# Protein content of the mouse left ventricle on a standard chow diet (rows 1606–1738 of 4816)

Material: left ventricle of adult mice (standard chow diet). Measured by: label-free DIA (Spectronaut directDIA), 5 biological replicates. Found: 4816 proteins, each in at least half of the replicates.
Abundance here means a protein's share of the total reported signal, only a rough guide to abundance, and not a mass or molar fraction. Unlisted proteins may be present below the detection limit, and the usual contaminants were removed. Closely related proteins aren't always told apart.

{"Rank": 1606, "Gene": "Pfn2", "Protein name": "Profilin-2", "Share (ppm)": 19}
{"Rank": 1607, "Gene": "Ngp", "Protein name": "Neutrophilic granule protein", "Share (ppm)": 19}
{"Rank": 1608, "Gene": "Farsb", "Protein name": "Phenylalanine--tRNA ligase beta subunit", "Share (ppm)": 19}
{"Rank": 1609, "Gene": "Tnxb", "Protein name": "Tenascin XB", "Share (ppm)": 19}
{"Rank": 1610, "Gene": "Ptms", "Protein name": "Parathymosin", "Share (ppm)": 19}
{"Rank": 1611, "Gene": "Fmo1", "Protein name": "Flavin-containing monooxygenase 1", "Share (ppm)": 19}
{"Rank": 1612, "Gene": "Mrps16", "Protein name": "Small ribosomal subunit protein bS16m", "Share (ppm)": 19}
{"Rank": 1613, "Gene": "Ralb", "Protein name": "Ras-related protein Ral-B", "Share (ppm)": 19}
{"Rank": 1614, "Gene": "Ank3", "Protein name": "Ankyrin-3", "Share (ppm)": 19}
{"Rank": 1615, "Gene": "Gm20547", "Protein name": "Complement C2", "Share (ppm)": 19}
{"Rank": 1616, "Gene": "Tsg101", "Protein name": "Tumor susceptibility gene 101 protein", "Share (ppm)": 19}
{"Rank": 1617, "Gene": "Aspn", "Protein name": "Asporin", "Share (ppm)": 19}
{"Rank": 1618, "Gene": "Lin7c", "Protein name": "Protein lin-7 homolog C", "Share (ppm)": 19}
{"Rank": 1619, "Gene": "Diablo", "Protein name": "Diablo IAP-binding mitochondrial protein", "Share (ppm)": 19}
{"Rank": 1620, "Gene": "Fsd2", "Protein name": "Fibronectin type III and SPRY domain-containing protein 2", "Share (ppm)": 19}
{"Rank": 1621, "Gene": "Uso1", "Protein name": "General vesicular transport factor p115", "Share (ppm)": 19}
{"Rank": 1622, "Gene": "Xpnpep1", "Protein name": "X-prolyl aminopeptidase (aminopeptidase P) 1, soluble", "Share (ppm)": 19}
{"Rank": 1623, "Gene": "Fkbp2", "Protein name": "Peptidyl-prolyl cis-trans isomerase FKBP2", "Share (ppm)": 19}
{"Rank": 1624, "Gene": "Ppt1", "Protein name": "Palmitoyl-protein thioesterase 1", "Share (ppm)": 19}
{"Rank": 1625, "Gene": "H1-1", "Protein name": "Histone H1.1", "Share (ppm)": 19}
{"Rank": 1626, "Gene": "Npepl1", "Protein name": "Probable aminopeptidase NPEPL1", "Share (ppm)": 19}
{"Rank": 1627, "Gene": "Nae1", "Protein name": "NEDD8-activating enzyme E1 regulatory subunit", "Share (ppm)": 19}
{"Rank": 1628, "Gene": "Akr1e2", "Protein name": "1,5-anhydro-D-fructose reductase", "Share (ppm)": 19}
{"Rank": 1629, "Gene": "Set", "Protein name": "Protein SET", "Share (ppm)": 19}
{"Rank": 1630, "Gene": "Psmb7", "Protein name": "Proteasome subunit beta type-7", "Share (ppm)": 19}
{"Rank": 1631, "Gene": "Rbmxl1", "Protein name": "RNA binding motif protein, X-linked-like-1", "Share (ppm)": 19}
{"Rank": 1632, "Gene": "Eif3d", "Protein name": "Eukaryotic translation initiation factor 3 subunit D", "Share (ppm)": 19}
{"Rank": 1633, "Gene": "Cand1", "Protein name": "Cullin-associated NEDD8-dissociated protein 1", "Share (ppm)": 19}
{"Rank": 1634, "Gene": "Nomo1", "Protein name": "BOS complex subunit NOMO1", "Share (ppm)": 19}
{"Rank": 1635, "Gene": "Smim20", "Protein name": "Small integral membrane protein 20", "Share (ppm)": 18}
{"Rank": 1636, "Gene": "Sec22b", "Protein name": "Vesicle-trafficking protein SEC22b", "Share (ppm)": 18}
{"Rank": 1637, "Gene": "Mycbp", "Protein name": "c-Myc-binding protein", "Share (ppm)": 18}
{"Rank": 1638, "Gene": "Gng5", "Protein name": "Guanine nucleotide-binding protein G(I)/G(S)/G(O) subunit gamma-5", "Share (ppm)": 18}
{"Rank": 1639, "Gene": "Naa15", "Protein name": "N(alpha)-acetyltransferase 15, NatA auxiliary subunit", "Share (ppm)": 18}
{"Rank": 1640, "Gene": "Pxmp2", "Protein name": "Peroxisomal membrane protein 2", "Share (ppm)": 18}
{"Rank": 1641, "Gene": "Mtif2", "Protein name": "Translation initiation factor IF-2, mitochondrial", "Share (ppm)": 18}
{"Rank": 1642, "Gene": "Cds2", "Protein name": "Phosphatidate cytidylyltransferase 2", "Share (ppm)": 18}
{"Rank": 1643, "Gene": "Hmox2", "Protein name": "Heme oxygenase 2", "Share (ppm)": 18}
{"Rank": 1644, "Gene": "Aldh9a1", "Protein name": "4-trimethylaminobutyraldehyde dehydrogenase", "Share (ppm)": 18}
{"Rank": 1645, "Gene": "Hnrnph2", "Protein name": "Heterogeneous nuclear ribonucleoprotein H2", "Share (ppm)": 18}
{"Rank": 1646, "Gene": "Pecam1", "Protein name": "Platelet endothelial cell adhesion molecule", "Share (ppm)": 18}
{"Rank": 1647, "Gene": "Tsfm", "Protein name": "Elongation factor Ts, mitochondrial", "Share (ppm)": 18}
{"Rank": 1648, "Gene": "Capns1", "Protein name": "Calpain small subunit 1", "Share (ppm)": 18}
{"Rank": 1649, "Gene": "Rab5c", "Protein name": "Ras-related protein Rab-5C", "Share (ppm)": 18}
{"Rank": 1650, "Gene": "Pex19", "Protein name": "Peroxisomal biogenesis factor 19", "Share (ppm)": 18}
{"Rank": 1651, "Gene": "Mat2a", "Protein name": "S-adenosylmethionine synthase isoform type-2", "Share (ppm)": 18}
{"Rank": 1652, "Gene": "Mrps18b", "Protein name": "Small ribosomal subunit protein mS40", "Share (ppm)": 18}
{"Rank": 1653, "Gene": "Stk39", "Protein name": "STE20/SPS1-related proline-alanine-rich protein kinase", "Share (ppm)": 18}
{"Rank": 1654, "Gene": "Nsf", "Protein name": "Vesicle-fusing ATPase", "Share (ppm)": 18}
{"Rank": 1655, "Gene": "Mapk8ip3", "Protein name": "C-Jun-amino-terminal kinase-interacting protein 3", "Share (ppm)": 18}
{"Rank": 1656, "Gene": "Eif3e", "Protein name": "Eukaryotic translation initiation factor 3 subunit E", "Share (ppm)": 18}
{"Rank": 1657, "Gene": "Cd93", "Protein name": "Complement component C1q receptor", "Share (ppm)": 18}
{"Rank": 1658, "Gene": "Adrm1", "Protein name": "Proteasomal ubiquitin receptor ADRM1", "Share (ppm)": 18}
{"Rank": 1659, "Gene": "Gmps", "Protein name": "GMP synthase [glutamine-hydrolyzing]", "Share (ppm)": 18}
{"Rank": 1660, "Gene": "Sh3glb1", "Protein name": "Endophilin-B1", "Share (ppm)": 18}
{"Rank": 1661, "Gene": "Psma4", "Protein name": "Proteasome subunit alpha type-4", "Share (ppm)": 18}
{"Rank": 1662, "Gene": "Prkaca", "Protein name": "cAMP-dependent protein kinase catalytic subunit alpha", "Share (ppm)": 18}
{"Rank": 1663, "Gene": "Stx7", "Protein name": "Syntaxin-7", "Share (ppm)": 18}
{"Rank": 1664, "Gene": "Hspa2", "Protein name": "Heat shock-related 70 kDa protein 2", "Share (ppm)": 18}
{"Rank": 1665, "Gene": "Snrnp70", "Protein name": "U1 small nuclear ribonucleoprotein 70 kDa", "Share (ppm)": 18}
{"Rank": 1666, "Gene": "Adhfe1", "Protein name": "Hydroxyacid-oxoacid transhydrogenase, mitochondrial", "Share (ppm)": 18}
{"Rank": 1667, "Gene": "Mt1", "Protein name": "Metallothionein-1", "Share (ppm)": 18}
{"Rank": 1668, "Gene": "Sugt1", "Protein name": "Protein SGT1 homolog", "Share (ppm)": 18}
{"Rank": 1669, "Gene": "Kras", "Protein name": "GTPase KRas", "Share (ppm)": 18}
{"Rank": 1670, "Gene": "Naprt", "Protein name": "Nicotinate phosphoribosyltransferase", "Share (ppm)": 18}
{"Rank": 1671, "Gene": "Gss", "Protein name": "Glutathione synthetase", "Share (ppm)": 18}
{"Rank": 1672, "Gene": "Rheb", "Protein name": "GTP-binding protein Rheb", "Share (ppm)": 18}
{"Rank": 1673, "Gene": "Ewsr1", "Protein name": "RNA-binding protein EWS", "Share (ppm)": 18}
{"Rank": 1674, "Gene": "Tmem177", "Protein name": "Transmembrane protein 177", "Share (ppm)": 18}
{"Rank": 1675, "Gene": "As3mt", "Protein name": "Arsenite methyltransferase", "Share (ppm)": 18}
{"Rank": 1676, "Gene": "Cbr4", "Protein name": "3-oxoacyl-[acyl-carrier-protein] reductase", "Share (ppm)": 18}
{"Rank": 1677, "Gene": "Tmx4", "Protein name": "Thioredoxin-related transmembrane protein 4", "Share (ppm)": 18}
{"Rank": 1678, "Gene": "Rrad", "Protein name": "GTP-binding protein RAD", "Share (ppm)": 18}
{"Rank": 1679, "Gene": "Rpn2", "Protein name": "Dolichyl-diphosphooligosaccharide--protein glycosyltransferase subunit 2", "Share (ppm)": 18}
{"Rank": 1680, "Gene": "Nnt", "Protein name": "NAD(P) transhydrogenase, mitochondrial", "Share (ppm)": 18}
{"Rank": 1681, "Gene": "Ecpas", "Protein name": "Proteasome adapter and scaffold protein ECM29", "Share (ppm)": 18}
{"Rank": 1682, "Gene": "Abraxas2", "Protein name": "BRISC complex subunit Abraxas 2", "Share (ppm)": 18}
{"Rank": 1683, "Gene": "Flot2", "Protein name": "Flotillin-2", "Share (ppm)": 18}
{"Rank": 1684, "Gene": "Mocs3", "Protein name": "Adenylyltransferase and sulfurtransferase MOCS3", "Share (ppm)": 18}
{"Rank": 1685, "Gene": "Erp29", "Protein name": "Endoplasmic reticulum resident protein 29", "Share (ppm)": 18}
{"Rank": 1686, "Gene": "Ppbp", "Protein name": "Chemokine subfamily B Cys-X-Cys", "Share (ppm)": 18}
{"Rank": 1687, "Gene": "Dhx9", "Protein name": "RNA helicase", "Share (ppm)": 18}
{"Rank": 1688, "Gene": "Cacna2d1", "Protein name": "Voltage-dependent calcium channel subunit alpha-2/delta-1", "Share (ppm)": 18}
{"Rank": 1689, "Gene": "Ndufaf7", "Protein name": "Protein arginine methyltransferase NDUFAF7, mitochondrial", "Share (ppm)": 18}
{"Rank": 1690, "Gene": "Rdh13", "Protein name": "Retinol dehydrogenase 13", "Share (ppm)": 18}
{"Rank": 1691, "Gene": "Cops7a", "Protein name": "COP9 signalosome complex subunit 7a", "Share (ppm)": 17}
{"Rank": 1692, "Gene": "Pdia4", "Protein name": "Protein disulfide-isomerase A4", "Share (ppm)": 17}
{"Rank": 1693, "Gene": "Pnp", "Protein name": "Purine nucleoside phosphorylase", "Share (ppm)": 17}
{"Rank": 1694, "Gene": "Picalm", "Protein name": "Phosphatidylinositol-binding clathrin assembly protein", "Share (ppm)": 17}
{"Rank": 1695, "Gene": "Fkbp8", "Protein name": "Peptidyl-prolyl cis-trans isomerase FKBP8", "Share (ppm)": 17}
{"Rank": 1696, "Gene": "Arpc1a", "Protein name": "Actin-related protein 2/3 complex subunit 1A", "Share (ppm)": 17}
{"Rank": 1697, "Gene": "Mrpl1", "Protein name": "Large ribosomal subunit protein uL1m", "Share (ppm)": 17}
{"Rank": 1698, "Gene": "Parva", "Protein name": "Alpha-parvin", "Share (ppm)": 17}
{"Rank": 1699, "Gene": "Clpx", "Protein name": "ATP-dependent clpX-like chaperone, mitochondrial", "Share (ppm)": 17}
{"Rank": 1700, "Gene": "Mrpl4", "Protein name": "Large ribosomal subunit protein uL4m", "Share (ppm)": 17}
{"Rank": 1701, "Gene": "Caprin1", "Protein name": "Caprin-1", "Share (ppm)": 17}
{"Rank": 1702, "Gene": "Hint1", "Protein name": "Adenosine 5'-monophosphoramidase HINT1", "Share (ppm)": 17}
{"Rank": 1703, "Gene": "Scrn3", "Protein name": "Secernin-3", "Share (ppm)": 17}
{"Rank": 1704, "Gene": "Tmed5", "Protein name": "Transmembrane emp24 domain-containing protein 5", "Share (ppm)": 17}
{"Rank": 1705, "Gene": "Eif4g2", "Protein name": "Eukaryotic translation initiation factor 4 gamma 2", "Share (ppm)": 17}
{"Rank": 1706, "Gene": "Lamtor1", "Protein name": "Ragulator complex protein LAMTOR1", "Share (ppm)": 17}
{"Rank": 1707, "Gene": "Rbm14", "Protein name": "RNA-binding protein 14", "Share (ppm)": 17}
{"Rank": 1708, "Gene": "Ppil1", "Protein name": "Peptidyl-prolyl cis-trans isomerase-like 1", "Share (ppm)": 17}
{"Rank": 1709, "Gene": "Ipo5", "Protein name": "Importin-5", "Share (ppm)": 17}
{"Rank": 1710, "Gene": "Kank2", "Protein name": "KN motif and ankyrin repeat domain-containing protein 2", "Share (ppm)": 17}
{"Rank": 1711, "Gene": "Rps29", "Protein name": "Small ribosomal subunit protein uS14", "Share (ppm)": 17}
{"Rank": 1712, "Gene": "Snrpg", "Protein name": "Small nuclear ribonucleoprotein G", "Share (ppm)": 17}
{"Rank": 1713, "Gene": "Eif4e", "Protein name": "Eukaryotic translation initiation factor 4E", "Share (ppm)": 17}
{"Rank": 1714, "Gene": "Erlin2", "Protein name": "Erlin-2", "Share (ppm)": 17}
{"Rank": 1715, "Gene": "Plin5", "Protein name": "Perilipin-5", "Share (ppm)": 17}
{"Rank": 1716, "Gene": "Surf1", "Protein name": "Surfeit locus protein 1", "Share (ppm)": 17}
{"Rank": 1717, "Gene": "Mrpl46", "Protein name": "Large ribosomal subunit protein mL46", "Share (ppm)": 17}
{"Rank": 1718, "Gene": "Eif3i", "Protein name": "Eukaryotic translation initiation factor 3 subunit I", "Share (ppm)": 17}
{"Rank": 1719, "Gene": "Postn", "Protein name": "Periostin", "Share (ppm)": 17}
{"Rank": 1720, "Gene": "Rbx1", "Protein name": "E3 ubiquitin-protein ligase RBX1", "Share (ppm)": 17}
{"Rank": 1721, "Gene": "Mapk14", "Protein name": "Mitogen-activated protein kinase 14", "Share (ppm)": 17}
{"Rank": 1722, "Gene": "Abca9", "Protein name": "ATP-binding cassette sub-family A member 9", "Share (ppm)": 17}
{"Rank": 1723, "Gene": "Isyna1", "Protein name": "Inositol-3-phosphate synthase 1", "Share (ppm)": 17}
{"Rank": 1724, "Gene": "Coa6", "Protein name": "Cytochrome c oxidase assembly factor 6 homolog", "Share (ppm)": 17}
{"Rank": 1725, "Gene": "Sync", "Protein name": "Syncoilin", "Share (ppm)": 17}
{"Rank": 1726, "Gene": "Mff", "Protein name": "Mitochondrial fission factor", "Share (ppm)": 17}
{"Rank": 1727, "Gene": "Eif3b", "Protein name": "Eukaryotic translation initiation factor 3 subunit B", "Share (ppm)": 17}
{"Rank": 1728, "Gene": "Bnip1", "Protein name": "Vesicle transport protein SEC20", "Share (ppm)": 17}
{"Rank": 1729, "Gene": "Acy3", "Protein name": "N-acyl-aromatic-L-amino acid amidohydrolase (carboxylate-forming)", "Share (ppm)": 17}
{"Rank": 1730, "Gene": "Crkl", "Protein name": "Crk-like protein", "Share (ppm)": 17}
{"Rank": 1731, "Gene": "Tacc2", "Protein name": "Transforming, acidic coiled-coil containing protein 2", "Share (ppm)": 17}
{"Rank": 1732, "Gene": "Btf3", "Protein name": "Transcription factor BTF3", "Share (ppm)": 17}
{"Rank": 1733, "Gene": "Spg7", "Protein name": "Mitochondrial inner membrane m-AAA protease component paraplegin", "Share (ppm)": 17}
{"Rank": 1734, "Gene": "Eif3l", "Protein name": "Eukaryotic translation initiation factor 3 subunit L", "Share (ppm)": 17}
{"Rank": 1735, "Gene": "Ykt6", "Protein name": "Synaptobrevin homolog YKT6", "Share (ppm)": 17}
{"Rank": 1736, "Gene": "Atp6v1a", "Protein name": "V-type proton ATPase catalytic subunit A", "Share (ppm)": 17}
{"Rank": 1737, "Gene": "Hras", "Protein name": "GTPase HRas", "Share (ppm)": 17}
{"Rank": 1738, "Gene": "Oxa1l", "Protein name": "Mitochondrial inner membrane protein OXA1L", "Share (ppm)": 17}